== Gallus gallus E1C0J8, Ess-2 splicing factor homolog ==

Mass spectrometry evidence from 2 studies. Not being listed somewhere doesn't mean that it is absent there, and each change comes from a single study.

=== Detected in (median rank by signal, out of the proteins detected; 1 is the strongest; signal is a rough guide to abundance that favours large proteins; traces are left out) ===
- bursa of Fabricius (Gallus gallus with Reticuloendotheliosis virus); #3300 of 5600 (1 study)

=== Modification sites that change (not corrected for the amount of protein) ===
- S541 phosphorylation (E1C0J8): 4 h incubation at 37.8 °C vs diapause, in chicken embryos (blastoderm): 1.3× lower (n=3)
- S541+T545 phosphorylation (E1C0J8): diapause (cold storage at 16 °C for about a week) vs fresh, in chicken embryos (blastoderm): 1.4× higher (n=3)
- S541+T545 phosphorylation (E1C0J8): 4 h incubation at 37.8 °C vs diapause, in chicken embryos (blastoderm): 1.6× lower (n=3)
- T506 phosphorylation (E1C0J8): diapause (cold storage at 16 °C for about a week) vs fresh, in chicken embryos (blastoderm): 1.5× higher (n=3)
- T506 phosphorylation (E1C0J8): 4 h incubation at 37.8 °C vs diapause, in chicken embryos (blastoderm): 1.6× lower (n=3)